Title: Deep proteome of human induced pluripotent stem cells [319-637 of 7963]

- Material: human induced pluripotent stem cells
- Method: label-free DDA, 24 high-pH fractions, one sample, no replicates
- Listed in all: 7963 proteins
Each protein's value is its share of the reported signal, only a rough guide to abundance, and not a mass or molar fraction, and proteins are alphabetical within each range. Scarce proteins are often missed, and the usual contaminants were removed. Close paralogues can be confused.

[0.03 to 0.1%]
Gene	Description
AASS	Alpha-aminoadipic semialdehyde synthase, mitochondrial
ABCF1	ATP-binding cassette sub-family F member 1
ACAA2	3-ketoacyl-CoA thiolase, mitochondrial
ACAT2	Acetyl-CoA acetyltransferase, cytosolic
ACIN1	Apoptotic chromatin condensation inducer in the nucleus
ACO2	Aconitate hydratase, mitochondrial
ACTR2	Actin-related protein 2
ADSL	Adenylosuccinate lyase
ADSS2	Adenylosuccinate synthetase isozyme 2
AIMP2	Aminoacyl tRNA synthase complex-interacting multifunctional protein 2
AKAP12	A-kinase anchor protein 12
AKR1B1	Aldo-keto reductase family 1 member B1
ALDH7A1	Alpha-aminoadipic semialdehyde dehydrogenase
ALPL	Alkaline phosphatase, tissue-nonspecific isozyme
ALYREF	THO complex subunit 4
ANP32A	Acidic leucine-rich nuclear phosphoprotein 32 family member A
ANXA2/ANXA2P2	Annexin A2
AP2A1	AP-2 complex subunit alpha-1
AP2B1	AP-2 complex subunit beta
AP3D1	AP-3 complex subunit delta-1
APEX1	DNA repair nuclease/redox regulator APEX1
ARF5	ADP-ribosylation factor 5
ARPC2	Actin-related protein 2/3 complex subunit 2
ARPC4	Actin-related protein 2/3 complex subunit 4
ASCC3	Activating signal cointegrator 1 complex subunit 3
ATP1A1	Sodium/potassium-transporting ATPase subunit alpha-1
ATP5F1C	ATP synthase F(1) complex subunit gamma, mitochondrial
ATP5PB	ATP synthase peripheral stalk subunit b, mitochondrial
ATP6V1A	V-type proton ATPase catalytic subunit A
BAZ1B	Tyrosine-protein kinase BAZ1B
BUB3	Mitotic checkpoint protein BUB3
C1QBP	Complement component 1 Q subcomponent-binding protein, mitochondrial
CACYBP	Calcyclin-binding protein
CALU	Calumenin
CANX	Calnexin
CAPZA1	F-actin-capping protein subunit alpha-1
CBR1	Carbonyl reductase [NADPH] 1
CDK1	Cyclin-dependent kinase 1
CEBPZ	CCAAT/enhancer-binding protein zeta
CHORDC1	Cysteine and histidine-rich domain-containing protein 1
CKAP5	Cytoskeleton-associated protein 5
CLIC1	Chloride intracellular channel protein 1
CLIC4	Chloride intracellular channel protein 4
CLUH	Clustered mitochondria protein homolog
CNOT1	CCR4-NOT transcription complex subunit 1
COPG1	Coatomer subunit gamma-1
COX4I1	Cytochrome c oxidase subunit 4 isoform 1, mitochondrial
CPSF2	Cleavage and polyadenylation specificity factor subunit 2
CRYZ	Quinone oxidoreductase
CS	Citrate synthase, mitochondrial
CSDE1	Cold shock domain-containing protein E1
CSNK2A1	Casein kinase II subunit alpha
CSTF1	Cleavage stimulation factor subunit 1
CTBP2	C-terminal-binding protein 2
CTNNB1	Catenin beta-1
CTPS1	CTP synthase 1
CUL1	Cullin-1
CYB5B	Cytochrome b5 type B
CYB5R3	NADH-cytochrome b5 reductase 3
CYCS	Cytochrome c
CYFIP1	Cytoplasmic FMR1-interacting protein 1
CYP2S1	Cytochrome P450 2S1
CYP51A1	Lanosterol 14-alpha demethylase
DAZAP1	DAZ-associated protein 1
DDT/DDTL	D-dopachrome decarboxylase
DDX18	ATP-dependent RNA helicase DDX18
DDX6	Probable ATP-dependent RNA helicase DDX6
DIAPH1	Protein diaphanous homolog 1
DNAJA1	DnaJ homolog subfamily A member 1
DNM2	Dynamin-2
DNMT1	DNA (cytosine-5)-methyltransferase 1
DUT	Deoxyuridine 5'-triphosphate nucleotidohydrolase, mitochondrial
EIF2S1	Eukaryotic translation initiation factor 2 subunit 1
EIF2S3/EIF2S3B	Eukaryotic translation initiation factor 2 subunit 3
EIF3F	Eukaryotic translation initiation factor 3 subunit F
EIF3L	Eukaryotic translation initiation factor 3 subunit L
EIF3M	Eukaryotic translation initiation factor 3 subunit M
EIF4A3	Eukaryotic initiation factor 4A-III
ELAVL1	ELAV-like protein 1
EML4	Echinoderm microtubule-associated protein-like 4
EPHX1	Epoxide hydrolase 1
ERP44	Endoplasmic reticulum resident protein 44
ESYT1	Extended synaptotagmin-1
EXOSC10	Exosome complex component 10
FADS2	Acyl-CoA 6-desaturase
FARSA	Phenylalanine--tRNA ligase alpha subunit
FARSB	Phenylalanine--tRNA ligase beta subunit
FDFT1	Squalene synthase
FEN1	Flap endonuclease 1
FH	Fumarate hydratase, mitochondrial
FKBP3	Peptidyl-prolyl cis-trans isomerase FKBP3
FMC1/LUC7L2	Protein FMC1 homolog
FTH1	Ferritin heavy chain
FTL	Ferritin light chain
FUBP1	Far upstream element-binding protein 1
FUS	RNA-binding protein FUS
FXR1	RNA-binding protein FXR1
G3BP2	Ras GTPase-activating protein-binding protein 2
G6PD	Glucose-6-phosphate 1-dehydrogenase
GARS1	Glycine--tRNA ligase
GEMIN5	Gem-associated protein 5
GET3	ATPase GET3
GFPT1	Glutamine--fructose-6-phosphate aminotransferase [isomerizing] 1
GLO1	Lactoylglutathione lyase
GLRX3	Glutaredoxin-3
GLUD1/GLUD2	Glutamate dehydrogenase 1, mitochondrial
GOT2	Aspartate aminotransferase, mitochondrial
GRHPR	Glyoxylate reductase/hydroxypyruvate reductase
GRSF1	G-rich sequence factor 1
H1-3	Histone H1.3
HADHA	Trifunctional enzyme subunit alpha, mitochondrial
HADHB	Trifunctional enzyme subunit beta, mitochondrial
HAT1	Histone acetyltransferase type B catalytic subunit
HDAC2	Histone deacetylase 2
HK1	Hexokinase-1
HK2	Hexokinase-2
HNRNPF	Heterogeneous nuclear ribonucleoprotein F
HNRNPH3	Heterogeneous nuclear ribonucleoprotein H3
HNRNPUL1	Heterogeneous nuclear ribonucleoprotein U-like protein 1
HSD17B4	Peroxisomal multifunctional enzyme type 2
IDE	Insulin-degrading enzyme
ILF2	Interleukin enhancer-binding factor 2
KDM1A	Lysine-specific histone demethylase 1A
KHDRBS1	KH domain-containing, RNA-binding, signal transduction-associated protein 1
KIF1A	Kinesin-like protein KIF1A
KPNA2	Importin subunit alpha-1
KRT18	Keratin, type I cytoskeletal 18
KTN1	Kinectin
LAP3	Cytosol aminopeptidase
LARS1	Leucine--tRNA ligase, cytoplasmic
LMAN1	Protein ERGIC-53
LMNB2	Lamin-B2
LONP1	Lon protease homolog, mitochondrial
LRP1	Prolow-density lipoprotein receptor-related protein 1
LRPAP1	Alpha-2-macroglobulin receptor-associated protein
LRRC47	Leucine-rich repeat-containing protein 47
LTA4H	Leukotriene A-4 hydrolase
MAP1B	Microtubule-associated protein 1B
MAPK1	Mitogen-activated protein kinase 1
MARS1	Methionine--tRNA ligase, cytoplasmic
MAT2A	S-adenosylmethionine synthase isoform type-2
MKI67	Proliferation marker protein Ki-67
MMS19	MMS19 nucleotide excision repair protein homolog
MOGS	Mannosyl-oligosaccharide glucosidase
MSH6	DNA mismatch repair protein Msh6
MTCH2	Mitochondrial carrier homolog 2
NACA	Nascent polypeptide-associated complex subunit alpha
NARS1	Asparagine--tRNA ligase, cytoplasmic
NAT10	RNA cytidine acetyltransferase
NCAPD2	Condensin complex subunit 1
NCBP1	Nuclear cap-binding protein subunit 1
NCLN	BOS complex subunit NCLN
NDUFS2	NADH dehydrogenase [ubiquinone] iron-sulfur protein 2, mitochondrial
NIPSNAP1	Protein NipSnap homolog 1
NLN	Neurolysin, mitochondrial
NME1	Nucleoside diphosphate kinase A
NOC4L	Nucleolar complex protein 4 homolog
NOMO2	BOS complex subunit NOMO2
NOP2	28S rRNA (cytosine(4447)-C(5))-methyltransferase
NOP58	Nucleolar protein 58
NRDC	Nardilysin
NUDC	Nuclear migration protein nudC
NUP107	Nuclear pore complex protein Nup107
NUP133	Nuclear pore complex protein Nup133
NUP93	Nuclear pore complex protein Nup93
NUP98	Nuclear pore complex protein Nup98-Nup96
NUTF2	Nuclear transport factor 2
OAT	Ornithine aminotransferase, mitochondrial
OGDH	2-oxoglutarate dehydrogenase complex component E1
OLA1	Obg-like ATPase 1
OPA1	Dynamin-like GTPase OPA1, mitochondrial
PABPC4	Polyadenylate-binding protein 4
PAFAH1B2	Platelet-activating factor acetylhydrolase IB subunit alpha2
PAFAH1B3	Platelet-activating factor acetylhydrolase IB subunit alpha1
PCBP1	Poly(rC)-binding protein 1
PCBP2	Poly(rC)-binding protein 2
PCNA	Proliferating cell nuclear antigen
PDCD6IP	Programmed cell death 6-interacting protein
PEBP1	Phosphatidylethanolamine-binding protein 1
PELP1	Proline-, glutamic acid- and leucine-rich protein 1
PEPD	Xaa-Pro dipeptidase
PFKL	ATP-dependent 6-phosphofructokinase, liver type
PFKM	ATP-dependent 6-phosphofructokinase, muscle type
PFKP	ATP-dependent 6-phosphofructokinase, platelet type
PGRMC1	Membrane-associated progesterone receptor component 1
PLCB3	1-phosphatidylinositol 4,5-bisphosphate phosphodiesterase beta-3
PMPCA	Mitochondrial-processing peptidase subunit alpha
PNN	Pinin
PNP	Purine nucleoside phosphorylase
POR	NADPH--cytochrome P450 reductase
PPA1	Inorganic pyrophosphatase
PPP6R3	Serine/threonine-protein phosphatase 6 regulatory subunit 3
PRDX2	Peroxiredoxin-2
PRDX3	Thioredoxin-dependent peroxide reductase, mitochondrial
PRDX4	Peroxiredoxin-4
PRMT1	Protein arginine N-methyltransferase 1
PRPS1	Ribose-phosphate pyrophosphokinase 1
PRRC2C	Protein PRRC2C
PSMA3	Proteasome subunit alpha type-3
PSMA5	Proteasome subunit alpha type-5
PSMB1	Proteasome subunit beta type-1
PSMC2	26S proteasome regulatory subunit 7
PSMD1	26S proteasome non-ATPase regulatory subunit 1
PSMD13	26S proteasome non-ATPase regulatory subunit 13
PSMD3	26S proteasome non-ATPase regulatory subunit 3
PSMD6	26S proteasome non-ATPase regulatory subunit 6
PSME3	Proteasome activator complex subunit 3
PSPC1	Paraspeckle component 1
RAB11B/RAB11A	Ras-related protein Rab-11B
RANBP1	Ran-specific GTPase-activating protein
RBM3	RNA-binding protein 3
RBM39	RNA-binding protein 39
RBM4	RNA-binding protein 4
RBMX	RNA-binding motif protein, X chromosome
RCN1	Reticulocalbin-1
RPF2	Ribosome production factor 2 homolog
RPL11	Large ribosomal subunit protein uL5
RPL18	Large ribosomal subunit protein eL18
RPL26	Large ribosomal subunit protein uL24
RPL27	Large ribosomal subunit protein eL27
RPL36AL/RPL36A	Ribosomal protein eL42-like
RPL7A	Large ribosomal subunit protein eL8
RPL9	Large ribosomal subunit protein uL6
RPN2	Dolichyl-diphosphooligosaccharide--protein glycosyltransferase subunit 2
RPS10	Small ribosomal subunit protein eS10
RPS11	Small ribosomal subunit protein uS17
RPS13	Small ribosomal subunit protein uS15
RPS2	Small ribosomal subunit protein uS5
RPS21	Small ribosomal subunit protein eS21
RPS23	Small ribosomal subunit protein uS12
RPS25	Small ribosomal subunit protein eS25
RPS26/RPS26P11	Small ribosomal subunit protein eS26
RPS27	Small ribosomal subunit protein eS27
RPS6	Small ribosomal subunit protein eS6
RPS6KA1	Ribosomal protein S6 kinase alpha-1
RPS8	Small ribosomal subunit protein eS8
RRBP1	Ribosome-binding protein 1
RRP12	RRP12-like protein
RTCB	RNA-splicing ligase RtcB homolog
RTN4	Reticulon-4
RTRAF	RNA transcription, translation and transport factor protein
RUVBL2	RuvB-like 2
SALL2	Sal-like protein 2
SALL4	Sal-like protein 4
SAR1A	Small COPII coat GTPase SAR1A
SEPHS1	Selenide, water dikinase 1
SEPTIN2	Septin-2
SEPTIN9	Septin-9
SF3A1	Splicing factor 3A subunit 1
SF3B2	Splicing factor 3B subunit 2
SLC16A1	Monocarboxylate transporter 1
SLC25A1	Tricarboxylate transport protein, mitochondrial
SLC3A2	Amino acid transporter heavy chain SLC3A2
SLIRP	SRA stem-loop-interacting RNA-binding protein, mitochondrial
SLTM	SAFB-like transcription modulator
SMARCA4	SWI/SNF-related matrix-associated actin-dependent regulator of chromatin subfamily A member 4
SMC3	Structural maintenance of chromosomes protein 3
SMC4	Structural maintenance of chromosomes protein 4
SMU1	WD40 repeat-containing protein SMU1
SNRNP40	U5 small nuclear ribonucleoprotein 40 kDa protein
SNRNP70	U1 small nuclear ribonucleoprotein 70 kDa
SNRPB/SNRPN	Small nuclear ribonucleoprotein-associated proteins B and B'
SNRPD1	Small nuclear ribonucleoprotein Sm D1
SNRPD2	Small nuclear ribonucleoprotein Sm D2
SNRPD3	Small nuclear ribonucleoprotein Sm D3
SPCS2	Signal peptidase complex subunit 2
SRRM2	Serine/arginine repetitive matrix protein 2
SRSF1	Serine/arginine-rich splicing factor 1
SRSF10	Serine/arginine-rich splicing factor 10
SRSF3	Serine/arginine-rich splicing factor 3
SRSF9	Serine/arginine-rich splicing factor 9
SSRP1	FACT complex subunit SSRP1
STMN1	Stathmin
STRAP	Serine-threonine kinase receptor-associated protein
SUPT16H	FACT complex subunit SPT16
SUPT6H	Transcription elongation factor SPT6
SYMPK	Symplekin
SYNCRIP	Heterogeneous nuclear ribonucleoprotein Q
TALDO1	Transaldolase
TBRG4	FAST kinase domain-containing protein 4
TCERG1	Transcription elongation regulator 1
TIMM44	Mitochondrial import inner membrane translocase subunit TIM44
TLN1	Talin-1
TMEM43	Transmembrane protein 43
TMPO	Lamina-associated polypeptide 2, isoform alpha
TNPO1	Transportin-1
TNPO3	Transportin-3
TOP1	DNA topoisomerase 1
TPP2	Tripeptidyl-peptidase 2
TRA2B	Transformer-2 protein homolog beta
TRIM71	E3 ubiquitin-protein ligase TRIM71
TSN	Translin
TSR1	Pre-rRNA-processing protein TSR1 homolog
TTLL12	Tubulin--tyrosine ligase-like protein 12
TUBB	Tubulin beta chain
TUBB3	Tubulin beta-3 chain
U2AF2	Splicing factor U2AF 65 kDa subunit
U2SURP	U2 snRNP-associated SURP motif-containing protein
UBE2L3	Ubiquitin-conjugating enzyme E2 L3
UBE2O	(E3-independent) E2 ubiquitin-conjugating enzyme
UGGT1	UDP-glucose:glycoprotein glucosyltransferase 1
UPF1	Regulator of nonsense transcripts 1
UROD	Uroporphyrinogen decarboxylase
USO1	General vesicular transport factor p115
USP39	Ubiquitin carboxyl-terminal hydrolase 39
USP9X	Ubiquitin carboxyl-terminal hydrolase 9X
UTP20	Small subunit processome component 20 homolog
UTP4	U3 small nucleolar RNA-associated protein 4 homolog
VAPA	Vesicle-associated membrane protein-associated protein A
VPS35	Vacuolar protein sorting-associated protein 35
WDR1	WD repeat-containing protein 1
WDR18	WD repeat-containing protein 18
WDR43	WD repeat-containing protein 43
XPO5	Exportin-5
XRN2	5'-3' exoribonuclease 2
YBX1	Y-box-binding protein 1
YWHAG	14-3-3 protein gamma
YWHAZ	14-3-3 protein zeta/delta
ZYX	Zyxin